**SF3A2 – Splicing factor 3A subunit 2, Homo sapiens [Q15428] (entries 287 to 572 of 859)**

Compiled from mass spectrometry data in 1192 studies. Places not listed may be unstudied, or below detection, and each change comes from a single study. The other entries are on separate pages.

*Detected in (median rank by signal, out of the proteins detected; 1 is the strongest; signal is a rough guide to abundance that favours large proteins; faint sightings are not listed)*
  PC-3 cells: #1500 of 6400 (9 studies, middle half 1200 to 2000)
  MCF-7 cells: #1300 of 4700 (29 studies, middle half 960 to 1700)
  CCRF-CEM cells: #1200 of 3600 (1 study)
  SK-N-SH cells (Homo sapiens with Severe acute respiratory syndrome coronavirus 2): #1300 of 4600 (1 study)
  MEG-01 cells: #1700 of 7300 (2 studies, 1200 to 2100)
  LNCaP-abl cells: #840 of 1900 (1 study)
  colon organoids: #1300 of 4800 (2 studies, 1300 to 1400)
  CD8+ CAR-T cells: #1500 of 6400 (1 study)
  U2OS cells: #1400 of 5000 (19 studies, middle half 1100 to 1600)
  SKOV3-IP1 cells: #1500 of 6300 (1 study)
  lung: #1500 of 5800 (5 studies, 1300 to 2800)
  LM3 cells: #1400 of 5300 (1 study)
  activated CD4+ T cells: #1100 of 3400 (1 study)
  MM6 cells: #1500 of 5900 (1 study)
  SET-2 cells: #1500 of 5900 (1 study)
  renal proximal tubular epithelial cells (Homo sapiens with BK polyomavirus): #1700 of 7500 (1 study)
  SK-HEP-1 cells: #1200 of 3600 (1 study)
  COR-L24 cells: #1800 of 8500 (1 study)
  luminal progenitor cells: #1500 of 5800 (1 study)
  midbrain organoids: #1600 of 6300 (1 study)
  bladder cancer cell lines: #1400 of 4900 (1 study)
  Caco-2 cells (Homo sapiens with Severe acute respiratory syndrome coronavirus 2): #1400 of 5100 (4 studies, 1000 to 2100)
  induced regulatory T cells: #1200 of 3500 (1 study)
  renal proximal tubular epithelial cells: #1700 of 7500 (1 study)
  Expi293F cells: #1200 of 3400 (1 study)
  A549-ACE2 cells (Homo sapiens with Severe acute respiratory syndrome coronavirus 2): #1500 of 5700 (3 studies, 1000 to 1600)
  HT-29 cells: #1700 of 7100 (6 studies, 1500 to 2900)
  bone marrow leukemic blasts: #930 of 2200 (1 study)
  GAMG cells: #1700 of 7000 (2 studies, 1200 to 2100)
  esophagus: #1500 of 5800 (3 studies, 1300 to 1900)
  neural stem cell spheroids: #1000 of 2600 (1 study)
  A549-ACE2 cells (Homo sapiens with Severe acute respiratory syndrome-related coronavirus): #1500 of 5700 (1 study)
  cholangiocytes: #1700 of 7500 (1 study)
  MCF10A cells: #1300 of 4500 (10 studies, middle half 1200 to 1700)
  A549 cells (Homo sapiens with Simian adenovirus Y25 with Severe acute respiratory syndrome coronavirus 2): #1600 of 6400 (1 study)
  MOLT-16 cells: #1200 of 3400 (1 study)
  tumor: #1600 of 6200 (1 study)
  CD8+ T cell clones: #1100 of 2800 (1 study)
  T24 cells: #1800 of 7700 (2 studies, 1700 to 1900)
  C3A cells: #1200 of 3400 (1 study)
  A549 cells (Homo sapiens with Influenza A virus): #1700 of 7100 (4 studies, 1300 to 2600)
  aortic endothelial cells: #1600 of 6100 (2 studies, 1500 to 1700)
  glioblastoma stem cells: #1100 of 2900 (2 studies, 1000 to 1200)
  low-density neutrophils: #1200 of 3200 (1 study)
  EA.hy926 cells: #1800 of 7900 (2 studies, 1600 to 2000)
  BJ-5ta cells: #1600 of 6400 (1 study)
  LN-18 cells: #970 of 2300 (1 study)
  internal thoracic artery endothelial cells: #1100 of 3000 (1 study)
  pericytes (Homo sapiens with Human immunodeficiency virus 1 with Severe acute respiratory syndrome coronavirus 2): #1700 of 6500 (1 study)
  SF188 cells: #1100 of 2800 (1 study)
  CD34+ bone marrow cells: #1300 of 4100 (1 study)
  MDA-MB-231 cells: #1300 of 4200 (37 studies, middle half 1100 to 1600)
  CuFi-5 cells: #1300 of 3700 (1 study)
  HEK293A cells: #1400 of 4400 (1 study)
  BT-549 cells: #1600 of 5900 (4 studies, 810 to 2800)
  astrocytes (Homo sapiens with Severe acute respiratory syndrome coronavirus 2): #1600 of 5600 (1 study)
  OV81.2 cells: #1800 of 7200 (1 study)
  Hs 578T cells: #1600 of 5600 (2 studies, 880 to 2200)
  NUGC cells: #990 of 2200 (1 study)
  umbilical vein endothelial cells: #1500 of 5400 (5 studies, 1000 to 2300)
  Huh7 xenograft tumor (Homo sapiens with Mus musculus): #1400 of 4400 (1 study)
  pancreatic cancer cell lines: #1200 of 3500 (1 study)
  colorectal cancer organoids: #1600 of 6200 (3 studies, 1100 to 1700)
  lymphoblastoid cells: #1300 of 3600 (2 studies, 1200 to 1300)
  kidney organoids: #1300 of 3800 (2 studies, 980 to 1600)
  MO3.13 cells: #900 of 1800 (4 studies, 510 to 940)
  UPMD2 cells: #1200 of 3200 (1 study)
  keratinocytes: #1300 of 4100 (6 studies, 1100 to 2200)
  PEER cells: #1200 of 3400 (1 study)
  BPH1 cells: #840 of 1600 (1 study)
  H441 cells: #1800 of 7600 (3 studies, 620 to 2200)
  HaCaT cells: #1200 of 3200 (8 studies, middle half 1000 to 1300)
  EBC-1 cells: #1500 of 5000 (2 studies, 1000 to 2000)
  U251 cells: #1700 of 6600 (2 studies, 1100 to 2300)
  A549-ACE2 cells: #1600 of 5700 (3 studies, 1100 to 1700)
  HPAC cells: #1700 of 6100 (1 study)
  A673 cells: #1600 of 5900 (2 studies, 1400 to 1900)
  BxPC-3 cells: #1200 of 3300 (3 studies, 1200 to 1600)
  iPS cells: #1300 of 3800 (4 studies, 1300 to 1700)
  monocytes: #1300 of 3400 (2 studies, 1200 to 1400)
  telencephalic organoids: #1600 of 5900 (1 study)
  HPB-ALL cells: #1200 of 3200 (1 study)
  Flp-In T-REx 293 cells: #2000 of 8300 (1 study)
  articular chondrocytes: #1800 of 7200 (1 study)
  LGG275 astrocytoma cells: #1600 of 5300 (1 study)
  MDA-MB-436 cells: #870 of 1600 (1 study)
  dentate gyrus: #1500 of 4900 (1 study)
  DLD-1 cells: #1300 of 3800 (9 studies, middle half 1200 to 1600)
  astrocytes: #1600 of 5600 (1 study)
  iPSC-derived neural cells: #2000 of 8300 (1 study)
  pelvis bone marrow: #1600 of 5500 (1 study)
  epithelial cells: #1200 of 2900 (1 study)
  HepG2 cells: #1700 of 6000 (20 studies, middle half 1400 to 2100)
  naive pluripotent stem cells: #1400 of 4300 (1 study)
  N/TERT keratinocytes: #1500 of 4700 (1 study)
  liver metastasis: #1800 of 7000 (1 study)
  ERα-CALUX cells: #1500 of 4700 (1 study)
  H1944 cells: #1100 of 2700 (1 study)
  melanoma tumor: #1200 of 2700 (1 study)
  placental villi: #1300 of 3200 (1 study)
  THP-1 macrophages: #1500 of 4800 (8 studies, middle half 1300 to 1800)
  A549 cells: #1700 of 6300 (28 studies, middle half 1400 to 2100)
  NCH82 cells: #1100 of 2600 (1 study)
  fibroblasts (Homo sapiens with human cytomegalovirus): #1800 of 6600 (1 study)
  LOUCY cells: #1300 of 3600 (1 study)
  breast cell lines: #1100 of 2300 (1 study)
  LS1034 cells: #2000 of 7900 (1 study)
  MDA-MB-231-LM2 cells: #1700 of 5600 (1 study)
  786-O cells: #1000 of 2200 (1 study)
  451Lu cells: #1400 of 4000 (1 study)
  liver sinusoidal endothelial cells: #1900 of 6800 (1 study)
  enteroids: #1800 of 6300 (1 study)
  OCI cells: #1200 of 2900 (1 study)
  HSB-2 cells: #1300 of 3300 (1 study)
  WM-266-4 cells: #1100 of 2500 (1 study)
  cultured breast cell line: #1900 of 6900 (1 study)
  lung microvascular endothelial cells: #1500 of 4600 (1 study)
  NCI-H929 cells: #2100 of 8500 (1 study)
  pancreatic duct-like organoids: #1600 of 5200 (2 studies, 1600 to 1700)
  LUHMES cells: #1600 of 4700 (2 studies)
  iPSC-derived neuronal cells: #2000 of 7600 (1 study)
  trophoblast stem cells: #1600 of 5200 (2 studies, 1100 to 2200)
  NCI-H838 cells: #1300 of 3100 (1 study)
  OE33 cells: #1500 of 4600 (2 studies, 1200 to 1800)
  colorectal adenoma: #1700 of 5200 (2 studies, 1400 to 1900)
  A549 cells (Homo sapiens with Severe acute respiratory syndrome coronavirus 2): #1500 of 4100 (4 studies, 910 to 1900)
  SGBS preadipocytes: #1200 of 2600 (1 study)
  NCI-H1650 cells: #1300 of 3300 (1 study)
  MKN cells: #1100 of 2200 (1 study)
  RPE1 cells: #1400 of 3800 (4 studies, 1200 to 2100)
  HCT-15 cells: #1800 of 5900 (2 studies, 1700 to 1900)
  pelvis: #1700 of 5400 (1 study)
  cerebral organoids: #1800 of 5700 (8 studies, middle half 1500 to 1900)
  D283 Med cells: #2300 of 9600 (1 study)
  triple-negative breast cancer cells: #1100 of 2300 (1 study)
  pericytes (Homo sapiens with Severe acute respiratory syndrome coronavirus 2): #1900 of 6500 (1 study)
  mature monocyte-derived dendritic cells: #1400 of 3800 (1 study)
  A549-hACE2 cells (Homo sapiens with Severe acute respiratory syndrome coronavirus 2): #1900 of 6700 (1 study)
  MDA-MB-468 cells: #1800 of 5600 (5 studies, 1400 to 2500)
  LN-229 cells: #1300 of 2900 (1 study)
  coronary artery endothelial cells: #1500 of 3900 (4 studies, 860 to 2100)
  placental villi (Homo sapiens with Zika virus): #1300 of 3200 (1 study)
  CD4+CCR6+ T cells: #1700 of 5000 (1 study)
  NB1 cells: #2200 of 8300 (2 studies, 1800 to 2500)
  OVCAR-8 cells: #1800 of 6000 (3 studies, 800 to 2200)
  HUVEC: #1900 of 6500 (5 studies, 1300 to 2100)
  brain organoids (Homo sapiens with Oropouche virus): #1700 of 5200 (1 study)
  SU.86.86 cells: #2100 of 7900 (1 study)
  bronchial epithelial cells: #1500 of 3700 (3 studies, 670 to 1600)
  PEO1 cells: #1900 of 6300 (1 study)
  CD4+ CAR-T cells: #1700 of 5100 (1 study)
  BT-20 cells: #1900 of 6000 (2 studies, 1700 to 2100)
  HCCLM3 cells: #1800 of 5800 (1 study)
  UPMM3 cells: #1400 of 3200 (1 study)
  Caco-2 cells: #1700 of 4900 (6 studies, 1300 to 3000)
  SeAx cells: #1400 of 3500 (1 study)
  SK-N-BE(2)-C cells: #1700 of 4700 (1 study)
  A549-hACE2 cells: #2000 of 6700 (1 study)
  A2780 cells: #1900 of 6100 (4 studies, 660 to 2600)
  head and neck squamous cell carcinoma tumor: #2300 of 9200 (1 study)
  HBEC3-KT cells: #1700 of 4600 (1 study)
  NT2-D1 cells: #1700 of 4800 (1 study)
  ARPE-19 cells: #2000 of 6600 (2 studies, 1700 to 2300)
  dermal microvascular endothelial cells: #2000 of 6700 (2 studies, 1700 to 2300)
  SW48 cells: #1400 of 3400 (1 study)
  colon: #1600 of 4400 (5 studies, 1300 to 2200)
  neutrophils: #1300 of 2800 (3 studies, 780 to 1600)
  HFF-1 cells (Homo sapiens with Human betaherpesvirus 5): #1800 of 5100 (1 study)
  pancreatic neuroendocrine neoplasm: #2100 of 7000 (1 study)
  A-498 cells: #1800 of 5300 (2 studies, 1400 to 2200)
  mature monocyte-derived dendritic cells (Homo sapiens with human herpesvirus 2): #1500 of 3800 (1 study)
  SQ20B cells: #1400 of 3200 (1 study)
  HUVEC-CS cells: #1900 of 5900 (1 study)
  K029A cells: #2000 of 6600 (1 study)
  amniotic fluid cells: #1300 of 2700 (1 study)
  HPAF-II cells: #1500 of 3800 (2 studies, 1300 to 1800)
  oral squamous cell carcinoma: #1700 of 4600 (1 study)
  olfactory neuroepithelial cells: #1400 of 2900 (1 study)
  HFFF2 cells (Homo sapiens with Human betaherpesvirus 5): #2100 of 6800 (1 study)
  HFFF-TERT fibroblasts (Homo sapiens with Human betaherpesvirus 5): #2100 of 7000 (2 studies)
  monocyte-derived macrophages: #1900 of 5700 (7 studies, 1400 to 2700)
  RCC4 cells: #2000 of 6300 (1 study)
  hTERT-BJ-5ta fibroblasts: #1200 of 2300 (1 study)
  T47D cells: #1700 of 4800 (7 studies, 940 to 2800)
  SK-BR-3 cells: #1900 of 5600 (3 studies, 1700 to 2100)
  iPSC-derived neurons: #2100 of 6800 (6 studies, 630 to 4300)
  OE19 cells: #1500 of 3200 (1 study)
  A549 cells (Homo sapiens with Influenza B virus): #1900 of 5300 (1 study)
  cortical organoids: #1800 of 4900 (4 studies, 1300 to 4100)
  VM-Cub-1 cells: #1200 of 2400 (1 study)
  monocyte-derived mature dendritic cells (Homo sapiens with Human alphaherpesvirus 2): #1600 of 3900 (1 study)
  Huh7 cells (Homo sapiens with SARS coronavirus): #2100 of 6500 (1 study)
  iPSC-derived midbrain dopaminergic neurons: #2100 of 6800 (2 studies, 1800 to 2400)
  kidney tubular epithelial cells: #2500 of 9200 (1 study)
  H226 cells: #1400 of 3100 (1 study)
  iPSC-derived macrophages: #1700 of 4500 (4 studies, 1300 to 2600)
  Burkitt lymphoma tumor: #1800 of 4900 (1 study)
  ascending colon: #1200 of 2300 (1 study)
  OKF6/TERT1 cells: #1700 of 4100 (1 study)
  HBLAK cells: #1300 of 2400 (1 study)
  HFF-1 cells: #1800 of 4700 (4 studies, 1600 to 2300)
  HFFF2 cells: #2100 of 6700 (1 study)
  chronic lymphocytic leukemia cells: #1600 of 3800 (3 studies, 1300 to 1600)
  podocytes: #1400 of 2900 (1 study)
  KGN cells: #1700 of 4100 (3 studies, 1400 to 1900)
  GP2d cells: #2000 of 6200 (1 study)
  iPSC-derived cortical neurons: #1900 of 5500 (2 studies, 1100 to 2700)
  monocyte-derived mature dendritic cells: #1600 of 3900 (1 study)
  induced hepatocytes: #2000 of 5900 (1 study)
  SW1463 cells: #2400 of 8600 (1 study)
  alveolar type 2 epithelial cells: #1300 of 2600 (1 study)
  induced neurons: #2000 of 5900 (5 studies, 1100 to 2600)
  Huh7 cells (Homo sapiens with Dengue virus): #1100 of 1800 (1 study)
  lung adenocarcinoma cells: #2200 of 7100 (2 studies, 580 to 3800)
  epidermal keratinocytes: #1500 of 3400 (2 studies, 1100 to 2000)
  MCF7 and T47D cells: #2300 of 7400 (1 study)
  AGS cells: #1900 of 5300 (3 studies, 1800 to 2600)
  OCI-Ly1 cells: #2300 of 7900 (1 study)
  pancreatic stellate cells: #1700 of 4200 (1 study)
  HepAD38 cells: #1700 of 4400 (1 study)
  cardiac organoids: #1900 of 5200 (2 studies, 1600 to 2200)
  spleen: #1500 of 3200 (1 study)
  WPMY-1 cells: #1500 of 3100 (1 study)
  nasal epithelium ALI culture: #1700 of 4300 (1 study)
  cultured adipocytes: #2000 of 6000 (1 study)
  granulosa cells: #1800 of 4600 (3 studies, 1800 to 2100)
  metastatic tumor: #1200 of 2100 (1 study)
  SNU-387 cells: #2100 of 6300 (2 studies, 1400 to 2800)
  hepatic stellate cells: #2100 of 6400 (1 study)
  JJN-3 cells: #2400 of 8400 (1 study)
  colorectal tumor: #1700 of 4000 (3 studies, 1500 to 2100)
  SUP-T1 cells: #1400 of 2700 (2 studies)
  colon cancer cells: #2100 of 6100 (1 study)
  Huh7 cells (Homo sapiens with MERS coronavirus): #2200 of 6900 (1 study)
  MRC-5 cells: #1800 of 4700 (2 studies, 1100 to 2600)
  RD cells (Homo sapiens with Enterovirus A71): #1400 of 2600 (1 study)
  monocyte-derived mature dendritic cells (Homo sapiens with Human alphaherpesvirus 1): #1700 of 3900 (1 study)
  stratum corneum: #1600 of 3500 (1 study)
  HD-MB03 cells: #1800 of 4300 (2 studies, 1700 to 1900)
  myotubes: #1900 of 4800 (1 study)
  VL-17A cells: #2100 of 6100 (1 study)
  iPSC-derived retinal pigment epithelium: #2400 of 7600 (1 study)
  SCC13 cells: #1800 of 4400 (1 study)
  SiHa cells (Homo sapiens with Human papillomavirus type 16): #1700 of 3900 (1 study)
  ovarian clear cell carcinoma cells: #2100 of 6100 (1 study)
  intestine: #1400 of 2600 (1 study)
  nasal epithelium ALI culture (Homo sapiens with Severe acute respiratory syndrome coronavirus 2): #1800 of 4300 (1 study)
  MEL202 R625G-DEG cells: #2500 of 7900 (1 study)
  pancreatic tumor: #2500 of 8200 (2 studies, 1500 to 3500)
  iPSC-derived astrocytes: #2300 of 6800 (4 studies, 2000 to 3000)
  dermal fibroblasts: #2100 of 5700 (9 studies, middle half 1900 to 2500)
  C1R cells: #1300 of 2200 (1 study)
  adipose-derived stem cells: #1500 of 3100 (1 study)
  cancer cell lines: #2300 of 6900 (2 studies, 1600 to 3000)
  IGROV1 cells: #2000 of 5200 (1 study)
  epidermis: #1400 of 2600 (1 study)
  hTERT RPE-1 cells: #2400 of 7100 (3 studies, 1800 to 3100)
  bone marrow mesenchymal stem cells: #2100 of 5500 (2 studies, 1800 to 2400)
  TT cells: #2500 of 8100 (1 study)
  UPMM2 cells: #1500 of 3000 (1 study)
  skin organoid epidermis: #2400 of 7100 (1 study)
  myoblasts: #1600 of 3400 (1 study)
  valve interstitial cells: #2400 of 7600 (1 study)
  osteoblasts: #2400 of 7100 (1 study)
  Panc 10.05 cells: #2100 of 5500 (1 study)
  pancreas: #2100 of 5400 (4 studies, 1200 to 2800)
  skin mast cells: #1500 of 2900 (1 study)
  Caki-1 cells: #1600 of 3400 (1 study)
  prostate: #1900 of 4700 (2 studies, 1500 to 2400)
  oral squamous cell carcinoma tissue: #1200 of 1700 (1 study)
  myoblasts (Homo sapiens with Zika virus): #1600 of 3300 (1 study)
  ChiPS4 cells: #1800 of 3900 (1 study)
  choroid plexus organoids: #2300 of 6300 (1 study)
  UMRC-2 cells: #1400 of 2400 (1 study)
  ES-2 cells: #2000 of 4800 (1 study)
  ventricular zone: #1500 of 2600 (1 study)
  urothelial tumoroids: #1800 of 3800 (1 study)
  RERF-LC-KJ cells: #1700 of 3300 (1 study)
  epidermis of skin equivalent: #1800 of 3700 (1 study)
  liver spheroids: #2300 of 5900 (1 study)
  exocrine pancreas: #2200 of 5800 (2 studies, 2000 to 2400)
  Caki-2 cells: #1700 of 3300 (1 study)
  THP-1 macrophages (Homo sapiens with Vaccinia virus): #2500 of 7200 (1 study)
  breast tumor: #2100 of 4900 (3 studies, 810 to 2300)
  iPSC-derived cardioids: #2000 of 4600 (1 study)
  pheochromocytoma cells: #1800 of 3600 (1 study)